Amuc_1588, YlbF family regulator, Akkermansia muciniphila

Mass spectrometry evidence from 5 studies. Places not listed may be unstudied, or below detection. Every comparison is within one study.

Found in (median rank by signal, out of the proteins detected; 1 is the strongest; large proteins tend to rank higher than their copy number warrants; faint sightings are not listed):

  cultured cells  #90 of 710 (3 studies, 65 to 480)
  feces (Mus musculus with Bacteroides caecimuris with Akkermansia muciniphila)  #2200 of 3900 (1 study)

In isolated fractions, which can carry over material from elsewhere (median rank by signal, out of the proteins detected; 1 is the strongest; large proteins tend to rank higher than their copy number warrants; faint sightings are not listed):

  cultured cells, EV-free supernatant  #93 of 1000 (1 study)

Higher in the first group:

  feces of gnotobiotic mice colonized with Bacteroides caecimuris | added Akkermansia muciniphila vs Bacteroides caecimuris alone, in control mice | quantified only in wild type, +Akkermansia (n=6)
  feces of gnotobiotic mice colonized with Bacteroides caecimuris | added Akkermansia muciniphila vs Bacteroides caecimuris alone, in Hsp60-deleted mice | quantified only in Hsp60 deletion, +Akkermansia (n=6)

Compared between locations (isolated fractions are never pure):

  secreted fractions of Akkermansia muciniphila culture medium | extracellular vesicles vs EV-free supernatant | 15x lower (n=3)